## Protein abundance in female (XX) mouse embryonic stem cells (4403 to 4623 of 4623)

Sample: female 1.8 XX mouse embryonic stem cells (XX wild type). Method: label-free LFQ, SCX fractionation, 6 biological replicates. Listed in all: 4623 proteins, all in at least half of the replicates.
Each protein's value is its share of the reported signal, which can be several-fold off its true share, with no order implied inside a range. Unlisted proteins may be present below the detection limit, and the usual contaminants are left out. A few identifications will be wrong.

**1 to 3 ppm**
• Abcc1
• Abcd1
• Acad10
• Agpat1
• Alkbh8
• Amd1/Amd2
• Arhgap11a
• Arid3b
• Arl6ip5
• Asap1
• Atn1
• Atr
• Banp
• Bex1/Bex2
• Bloc1s1
• Bora
• Brms1l
• Cbll1
• Ccdc14
• Ccnt1
• Cdca7l
• Cenph
• Chp1
• Commd4
• Comt
• Cpt1a
• Crtc2
• Depdc7
• Dhrs7
• Dhx35
• Dip2b
• Dock5
• Dph6
• Dph7
• Dusp3
• Dzip3
• Eef1akmt2
• Epc2
• Ercc2
• Etfdh
• Fam118b
• Fam193b
• Fbp2
• Fbxo2
• Fbxo28
• Flot1
• Fmnl2
• Fndc3a
• Fra10ac1
• Fsd1
• Galk2
• Galnt7
• Ggnbp2
• Ggt1
• Gm14401
• Gmeb2
• Gmpr
• Gopc
• Gpbp1l1
• Gprc5a
• Hook3
• Hsd17b8
• Hsf2bp
• Ikbip
• Itga3
• Klhl22
• Lcmt1
• Lrba
• Man1b1
• Mapk6
• Mbd1
• Med31
• Med6
• Mmadhc
• Mms22l
• Mnt
• Mterf3
• Mtg1
• Myadm
• Mycbp2
• Myo18a
• Nadk
• Nav1
• Nbas
• Nbr1
• Ndufs8
• Nedd1
• Nfxl1
• Noct
• Nol12
• Numb
• Ocrl
• Ofd1
• Palm
• Pan2
• Pard6b
• Pars2
• Paxip1
• Pex3
• Phospho2
• Pigx
• Polr2m
• Polr3c
• Ppp3ca
• Psmc3ip
• Pus7l
• Pvr
• Ralbp1
• Rapgef1
• Rbm47
• Rcn3
• Rex1bd
• Rhox5
• Rictor
• Rnf34
• Rnf4
• rp9
• Rtn4ip1
• Rufy1
• Sapcd2
• Sdf2
• Sema4b
• Sepsecs
• Setd7
• Sgk1
• Sh3gl2
• Slc38a10
• Slmap
• Smarcc2
• Sorbs1
• Spag5
• Spindoc
• Spry4
• Ssh1
• Stat2
• Tada1
• Tada3
• Taf11
• Taf3
• Tars3
• Tead4
• Tent4b
• Tex264
• Tfap4
• Tinf2
• Tjap1
• Tmem131
• Tom1l1
• Tonsl
• Tp53bp2
• Traf4
• Trim13
• Trim6
• Tro
• Tsr3
• Ubac2
• Ube2t
• Usp3
• Vezf1
• Vmp1
• Wdr55
• Wdr7
• Wwp2
• Yif1b
• Zbtb10
• Zbtb21
• Zcchc9
• Zfand5
• Zmynd8
• Znf280d
• Znfx1

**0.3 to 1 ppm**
• Aggf1
• Angel2
• Atg12
• Bach1
• Bard1
• Bcar1
• Becn1
• Bnip3l
• Ccdc117
• Cep41
• Cep44
• Cradd
• Cyfip2
• Dph2
• Ess2
• Fam168a
• Fhod1
• Gstz1
• Gyg1
• Ifi30
• Ing3
• Kif18b
• Lrrfip1
• Mtmr1
• Ncaph2
• Nemp1
• Nsun6
• Pls1
• Pole2
• Postn
• Pot1
• Prodh
• Rab8b
• Ramac
• Rap2b
• Rhog
• Rpusd4
• Sec24d
• Sox15
• Spice1
• Stxbp1
• Tatdn1
• Tbck
• Trip4
• Unk
• Vps37a
• Zfp998
• Zic3
• Zyx

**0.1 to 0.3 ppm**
• Rnf25